## Hypoxanthine-guanine phosphoribosyltransferase (Hprt1) in Mus musculus [P00493] (entries 1 to 245 of 490)

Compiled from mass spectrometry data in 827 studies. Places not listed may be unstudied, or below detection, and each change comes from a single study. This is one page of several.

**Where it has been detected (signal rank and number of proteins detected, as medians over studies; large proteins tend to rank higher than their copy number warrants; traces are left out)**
* blastocyst [no. 100 of 4200 (5 studies, 87 to 530)]
* midbrain [no. 130 of 5100 (1 study)]
* pancreatic cancer organoids [no. 160 of 5100 (1 study)]
* cone photoreceptors [no. 82 of 1100 (1 study)]
* IMG microglial cells [no. 240 of 7700 (2 studies, 230 to 240)]
* morula [no. 150 of 2400 (4 studies, 110 to 410)]
* activated T cells [no. 150 of 2300 (1 study)]
* iKras PDAC cells [no. 220 of 5100 (1 study)]
* oocytes and preimplantation embryos [no. 170 of 2600 (1 study)]
* Hoxb8-derived macrophages [no. 250 of 5100 (2 studies, 240 to 250)]
* neural retina [no. 280 of 6200 (2 studies, 250 to 310)]
* cultured microglia [no. 300 of 7000 (1 study)]
* gonadal adipose tissue [no. 300 of 6400 (1 study)]
* preosteoclasts [no. 280 of 5600 (1 study)]
* activated splenocytes [no. 280 of 5000 (1 study)]
* rod photoreceptors [no. 130 of 1100 (1 study)]
* paw skin [no. 320 of 6900 (2 studies, 280 to 360)]
* frontal cortex [no. 260 of 4200 (3 studies, 240 to 1100)]
* AML12 cells [no. 260 of 4100 (3 studies, 200 to 350)]
* T-cell blasts [no. 270 of 4100 (1 study)]
* thymus [no. 370 of 7800 (3 studies, 240 to 440)]
* alveolar macrophages [no. 270 of 4000 (1 study)]
* splenic red pulp macrophages [no. 350 of 6400 (1 study)]
* BV-2 cells [no. 340 of 6000 (5 studies, 300 to 750)]
* macrophages [no. 330 of 5500 (2 studies, 320 to 330)]
* hematopoietic progenitor cells [no. 370 of 6600 (1 study)]
* cytotoxic T cells [no. 380 of 6600 (5 studies, 280 to 440)]
* visceral adipose tissue [no. 380 of 6300 (2 studies, 200 to 560)]
* γδT17 cells [no. 370 of 6100 (1 study)]
* peritoneal macrophages [no. 400 of 6800 (1 study)]
* GT1-7 cells [no. 300 of 3700 (1 study)]
* spinal cord macrophages [no. 450 of 8400 (1 study)]
* MIN6 cells [no. 380 of 5600 (2 studies, 330 to 430)]
* renal proximal tubule cells [no. 240 of 2000 (1 study)]
* natural killer cells [no. 360 of 4600 (2 studies, 240 to 470)]
* saliva [no. 280 of 2700 (1 study)]
* retina [no. 300 of 3000 (16 studies, middle half 180 to 380)]
* microglia [no. 410 of 5600 (10 studies, middle half 350 to 520)]
* gonadal white adipocytes [no. 480 of 7600 (1 study)]
* RAW264.7 cells (Mus musculus with Streptococcus suis) [no. 290 of 2800 (1 study)]
* peripheral nerve [no. 300 of 2900 (1 study)]
* neuroblastoma tumor [no. 510 of 8200 (2 studies, 400 to 620)]
* CD8+ T cells [no. 460 of 6500 (15 studies, middle half 350 to 690)]
* hypothalamus [no. 360 of 3900 (9 studies, middle half 320 to 450)]
* small cell lung cancer cells [no. 430 of 5700 (1 study)]
* pluripotent stem cells [no. 490 of 7000 (1 study)]
* spleen T cells [no. 340 of 3300 (1 study)]
* olfactory bulb [no. 360 of 3600 (3 studies, 200 to 1900)]
* blood progenitor cells [no. 550 of 8300 (1 study)]
* blood myeloid cells [no. 470 of 6000 (1 study)]
* AML cells [no. 450 of 5600 (1 study)]
* activated B cells [no. 540 of 7800 (2 studies, 480 to 600)]
* J774A.1 cells [no. 480 of 5900 (1 study)]
* pericytes [no. 450 of 5000 (1 study)]
* spleen [no. 490 of 6100 (13 studies, middle half 370 to 640)]
* reticulocytes [no. 280 of 2000 (1 study)]
* pancreatic islets [no. 470 of 5500 (7 studies, 330 to 740)]
* embryonic stem cells [no. 450 of 4900 (17 studies, middle half 370 to 660)]
* lung neutrophils [no. 400 of 4000 (2 studies, 330 to 480)]
* hippocampal neurons [no. 560 of 7300 (2 studies, 490 to 620)]
* tenocytes [no. 520 of 6200 (1 study)]
* Ba/F3 cells [no. 460 of 4900 (3 studies, 320 to 640)]
* lung adenocarcinoma cells [no. 490 of 5500 (1 study)]
* marginal zone B cells [no. 460 of 4900 (1 study)]
* splenic marginal zone B cells [no. 470 of 4900 (1 study)]
* subcutaneous adipose tissue [no. 530 of 6200 (2 studies, 230 to 840)]
* spermatocytes [no. 570 of 7000 (1 study)]
* bone marrow pro/pre-B cells [no. 440 of 4200 (1 study)]
* preMegE bone marrow progenitors [no. 450 of 4200 (1 study)]
* striatum [no. 470 of 4600 (10 studies, middle half 280 to 620)]
* RAW264.7 cells [no. 430 of 3800 (6 studies, 290 to 820)]
* brainstem [no. 490 of 5000 (2 studies, 410 to 570)]
* preCFU-E bone marrow progenitors [no. 470 of 4400 (1 study)]
* Hoxb8-derived neutrophils [no. 440 of 3900 (1 study)]
* CLU177 cells [no. 460 of 4100 (1 study)]
* BMA3.1A7 cells [no. 540 of 5500 (1 study)]
* liver sinusoidal endothelial cells [no. 600 of 6500 (1 study)]
* bone marrow neutrophils [no. 450 of 3700 (4 studies, 140 to 760)]
* pre-B cells [no. 420 of 3000 (2 studies, 340 to 500)]
* corpus callosum [no. 550 of 5100 (2 studies, 480 to 610)]
* leukemia stem cells [no. 600 of 6100 (2 studies, 520 to 680)]
* C2C12 cells [no. 600 of 6100 (2 studies)]
* medial forebrain bundle [no. 300 of 1500 (1 study)]
* pancreatic ductal adenocarcinoma xenograft (Homo sapiens with Mus musculus) [no. 420 of 2800 (1 study)]
* CD4+ T cells [no. 620 of 6100 (9 studies, middle half 360 to 890)]
* LSK hematopoietic stem and progenitor cells [no. 310 of 1500 (1 study)]
* gastruloids [no. 570 of 5000 (1 study)]
* nucleus accumbens [no. 330 of 1700 (4 studies, 320 to 520)]
* bone marrow-derived macrophages [no. 490 of 3600 (13 studies, middle half 370 to 720)]
* pancreatic cancer cells [no. 690 of 7100 (1 study)]
* epididymal white adipose tissue [no. 560 of 4600 (4 studies, 400 to 600)]
* spinal cord [no. 470 of 3300 (6 studies, 350 to 770)]
* nucleus pulposus [no. 540 of 4300 (1 study)]
* bone marrow stromal cells [no. 240 of 800 (1 study)]
* brain endothelial cells [no. 510 of 3700 (6 studies, 180 to 670)]
* skin fibroblasts [no. 620 of 5400 (1 study)]
* lineage-negative bone marrow cells [no. 530 of 4000 (1 study)]
* small intestine [no. 610 of 5200 (3 studies, 330 to 980)]
* MPC3 cells [no. 430 of 2500 (1 study)]
* bone marrow monocytes [no. 550 of 4100 (1 study)]
* ear dermis [no. 380 of 2000 (1 study)]
* ventral tegmental area [no. 490 of 3200 (1 study)]
* large intestine [no. 740 of 7300 (1 study)]
* forebrain excitatory neurons [no. 590 of 4700 (1 study)]
* Hoxb8 progenitor cells [no. 600 of 4800 (1 study)]
* spleen B cells [no. 670 of 5900 (2 studies, 660 to 690)]
* forearm bone [no. 700 of 6400 (1 study)]
* immortalized bone marrow-derived macrophages [no. 590 of 4400 (5 studies, 280 to 2000)]
* monocytic MDSCs [no. 380 of 1900 (1 study)]
* thalamus [no. 640 of 5200 (2 studies, 410 to 870)]
* NCU10K cells [no. 530 of 3600 (1 study)]
* bone marrow [no. 470 of 2600 (5 studies, 320 to 560)]
* sciatic nerve [no. 680 of 5500 (6 studies, 270 to 830)]
* cerebral cortex [no. 620 of 4500 (15 studies, middle half 550 to 710)]
* cortex [no. 470 of 2500 (5 studies, 280 to 870)]
* calvarial osteoblasts [no. 650 of 4800 (1 study)]
* stomach [no. 810 of 7700 (3 studies, 620 to 1100)]
* ventral mesencephalon [no. 360 of 1500 (1 study)]
* brain [no. 630 of 4400 (47 studies, middle half 430 to 920)]
* bone marrow-derived macrophages (Mus musculus with Mycobacterium avium) [no. 440 of 2100 (1 study)]
* Th2 cells [no. 810 of 7200 (2 studies, 780 to 840)]
* MutuDC cells [no. 770 of 6400 (1 study)]
* T cells [no. 690 of 5100 (4 studies, 240 to 1000)]
* pancreatic epithelial cells [no. 720 of 5400 (1 study)]
* hippocampus [no. 620 of 4100 (46 studies, middle half 480 to 790)]
* embryonic heart ventricle [no. 220 of 500 (1 study)]
* Hepa 1-6 cells [no. 870 of 7800 (1 study)]
* jejunum [no. 660 of 4500 (4 studies, 420 to 860)]
* back skin dermis [no. 430 of 1900 (1 study)]
* immortalized macrophages [no. 700 of 4900 (1 study)]
* subcutaneous white adipose tissue [no. 780 of 6100 (3 studies, 360 to 920)]
* medial prefrontal cortex [no. 500 of 2400 (1 study)]
* inhibitory forebrain neurons [no. 620 of 3800 (1 study)]
* pelvis [no. 810 of 6100 (1 study)]
* CGR8 cells [no. 810 of 6000 (1 study)]
* suprachiasmatic nucleus [no. 410 of 1500 (1 study)]
* caudate putamen [no. 400 of 1500 (1 study)]
* somites [no. 920 of 7500 (1 study)]
* forepaw [no. 630 of 3500 (1 study)]
* bEnd.3 cells [no. 780 of 5300 (2 studies, 770 to 800)]
* lung fibroblasts [no. 900 of 7100 (1 study)]
* fetal liver HSPCs [no. 660 of 3800 (1 study)]
* cerebellum [no. 640 of 3500 (12 studies, middle half 570 to 840)]
* primary neurons [no. 1100 of 9200 (1 study)]
* embryonic fibroblasts [no. 770 of 4800 (26 studies, middle half 620 to 970)]
* B16 cells [no. 830 of 5600 (1 study)]
* dorsal root ganglion [no. 990 of 7900 (3 studies, 690 to 1400)]
* peritoneal exudate cells [no. 770 of 4700 (1 study)]
* E0771 cells [no. 870 of 6000 (1 study)]
* lens fiber cells [no. 540 of 2300 (1 study)]
* CT26 cells [no. 520 of 2100 (1 study)]
* bone marrow myeloid cells [no. 200 of 300 (1 study)]
* splenic CD4+ T cells [no. 480 of 1700 (1 study)]
* LM3 cells [no. 880 of 5800 (1 study)]
* RIL-175 cells [no. 510 of 1900 (1 study)]
* cancer-associated fibroblasts [no. 880 of 5500 (1 study)]
* Paneth cells [no. 800 of 4600 (1 study)]
* Paneth cells (Mus musculus with Salmonella enterica) [no. 800 of 4600 (1 study)]
* calvaria [no. 810 of 4600 (1 study)]
* kidney (Mus musculus with Mouse kidney parvovirus) [no. 550 of 2100 (1 study)]
* mixed forebrain culture [no. 700 of 3300 (1 study)]
* C2C12 myotubes [no. 740 of 3700 (4 studies, 450 to 2300)]
* adipose tissue [no. 990 of 6500 (1 study)]
* glomeruli [no. 1200 of 9700 (1 study)]
* ovary [no. 1000 of 6900 (2 studies, 980 to 1000)]
* Pfa1 cells [no. 780 of 4100 (1 study)]
* 8-cell embryo [no. 540 of 1900 (4 studies, 430 to 740)]
* motor cortex [no. 560 of 2100 (1 study)]
* colonic mucus [no. 490 of 1500 (1 study)]
* anterior presomitic mesoderm [no. 1100 of 7500 (1 study)]
* lung tumor [no. 890 of 5000 (2 studies, 830 to 950)]
* cortico-hippocampal neurons [no. 780 of 3800 (1 study)]
* bone marrow inflammatory monocytes [no. 1000 of 6700 (1 study)]
* intestinal organoids [no. 870 of 4600 (3 studies, 620 to 880)]
* femur [no. 780 of 3700 (2 studies, 780 to 800)]
* skin [no. 660 of 2600 (4 studies, 440 to 1100)]
* intestine [no. 1000 of 6000 (4 studies, 300 to 1400)]
* B16-F10 cells [no. 1100 of 7400 (1 study)]
* cortical thymic epithelial cells [no. 720 of 2900 (1 study)]
* posterior presomitic mesoderm [no. 1100 of 7400 (1 study)]
* primary hepatocytes [no. 930 of 4900 (2 studies, 700 to 1200)]
* lung [no. 1000 of 5700 (19 studies, middle half 850 to 1300)]
* round spermatids [no. 1100 of 6100 (2 studies, 880 to 1200)]
* brain interstitial fluid [no. 300 of 510 (1 study)]
* hippocampal CA pyramidal cell layer [no. 830 of 3800 (1 study)]
* spermatogonia [no. 1000 of 5900 (2 studies, 850 to 1200)]
* pancreas [no. 1100 of 7000 (3 studies, 860 to 1200)]
* back skin [no. 820 of 3600 (1 study)]
* bronchoalveolar lavage fluid [no. 590 of 1900 (2 studies, 530 to 660)]
* liver-recruited macrophages [no. 940 of 4600 (1 study)]
* distal colon [no. 1100 of 6000 (1 study)]
* B cells [no. 1100 of 6000 (3 studies, 770 to 1600)]
* kidney glomerulus [no. 1300 of 8800 (1 study)]
* lens [no. 790 of 3100 (2 studies, 770 to 810)]
* cultured hippocampal neurons [no. 950 of 4400 (1 study)]
* colon [no. 840 of 3400 (11 studies, middle half 750 to 920)]
* lymph node T cells [no. 1200 of 7000 (1 study)]
* head [no. 1100 of 5800 (1 study)]
* prefrontal cortex [no. 1100 of 5600 (4 studies, 570 to 1500)]
* kidney tubules [no. 1100 of 6100 (2 studies, 1000 to 1200)]
* neocortex [no. 1100 of 5100 (1 study)]
* naive CD8+ T cells [no. 1000 of 4700 (2 studies, 700 to 1300)]
* Hoxb8-FL cells [no. 760 of 2600 (1 study)]
* cortical GFP-negative cells [no. 930 of 3900 (2 studies, 900 to 960)]
* testis [no. 1100 of 5200 (9 studies, middle half 770 to 1200)]
* C2C12 myoblasts [no. 620 of 1700 (1 study)]
* proximal colon [no. 1200 of 5900 (1 study)]
* synovial fluid [no. 670 of 2000 (1 study)]
* mammary tumor cells [no. 800 of 2800 (2 studies, 360 to 1200)]
* granulosa cells [no. 860 of 3200 (1 study)]
* kidney [no. 1100 of 5100 (25 studies, middle half 1000 to 1400)]
* primary myoblasts [no. 1100 of 5000 (2 studies, 340 to 1900)]
* astrocytes [no. 1300 of 6800 (2 studies, 1200 to 1300)]
* podocytes [no. 1100 of 5500 (2 studies, 610 to 1700)]
* 4-cell embryo [no. 580 of 1400 (3 studies, 560 to 1800)]
* ascites [no. 590 of 1500 (2 studies, 570 to 620)]
* cecum [no. 1000 of 4200 (1 study)]
* liver [no. 1100 of 4800 (88 studies, middle half 870 to 1400)]
* Neuro-2a cells [no. 1100 of 5200 (4 studies, 650 to 1700)]
* fibroblasts [no. 1300 of 6400 (2 studies, 1000 to 1500)]
* naive CD4+ T cells [no. 760 of 2300 (2 studies, 750 to 780)]
* peritoneal mast cells [no. 1100 of 4700 (1 study)]
* sperm [no. 1100 of 4600 (2 studies, 780 to 1400)]
* reprogrammed hepatocytes [no. 1000 of 3800 (1 study)]
* bone marrow-derived dendritic cells [no. 870 of 2900 (2 studies, 660 to 1100)]
* forebrain [no. 1100 of 4700 (2 studies, 500 to 1700)]
* embryo head [no. 1400 of 7400 (1 study)]
* hepatocytes [no. 1200 of 5300 (4 studies, 1100 to 3000)]
* thoracic aorta [no. 1500 of 7900 (1 study)]
* right atrium [no. 1200 of 5500 (2 studies, 800 to 1700)]
* aortic arch [no. 700 of 1700 (1 study)]
* gonadal white adipose tissue [no. 560 of 1000 (1 study)]
* blood basophils [no. 1100 of 3700 (1 study)]
* cardiac outflow tract [no. 1400 of 6200 (1 study)]
* KPK cells [no. 1100 of 3700 (1 study)]
* dentate gyrus granule cell layer [no. 1100 of 3700 (1 study)]
* circle of Willis [no. 1100 of 4000 (1 study)]
* intestinal epithelial cells [no. 1600 of 7300 (1 study)]
* lung tumor-derived cells [no. 780 of 1800 (1 study)]
* osteoclasts [no. 1100 of 3400 (1 study)]
* cortical neurons [no. 1400 of 5200 (8 studies, middle half 860 to 1800)]
* Y1 cells [no. 1100 of 3400 (1 study)]
* LLC cells [no. 1400 of 5500 (1 study)]
* feces (microbial community with Mus musculus) [no. 520 of 750 (1 study)]
* ileum [no. 760 of 1600 (3 studies, 600 to 1100)]